CD40 signalling complex in mouse primary B cells after 10 min of anti-CD40 stimulation

Splenic B cells from mice expressing a chimeric CD40 were expanded with LPS. The chimera has a human ectodomain and transmembrane segment and a One-Strep-tagged mouse cytoplasmic tail. The cells were stimulated for 600 seconds with an anti-human CD40 monoclonal antibody, and CD40 complexes were purified on Strep-Tactin beads. Wild-type B cells treated identically serve as the untagged control.

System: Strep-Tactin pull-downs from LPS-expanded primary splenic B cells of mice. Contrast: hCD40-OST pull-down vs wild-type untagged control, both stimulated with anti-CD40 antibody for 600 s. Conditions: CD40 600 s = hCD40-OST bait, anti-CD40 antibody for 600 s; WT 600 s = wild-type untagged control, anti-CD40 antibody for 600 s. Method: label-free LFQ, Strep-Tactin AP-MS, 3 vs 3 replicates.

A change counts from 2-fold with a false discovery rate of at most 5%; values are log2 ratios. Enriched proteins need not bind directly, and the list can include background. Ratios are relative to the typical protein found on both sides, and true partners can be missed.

Of 1293 proteins compared, 2 were enriched.

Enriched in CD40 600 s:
- P25942HyB — +14.0, 3/3 agree
- Traf2 (TNF receptor-associated factor 2) — +10.0, 3/3 agree

The chimeric bait (listed as P25942HyB) and TRAF2 stand out above the untagged control after ten minutes. TRAF2 docks directly on the CD40 cytoplasmic tail.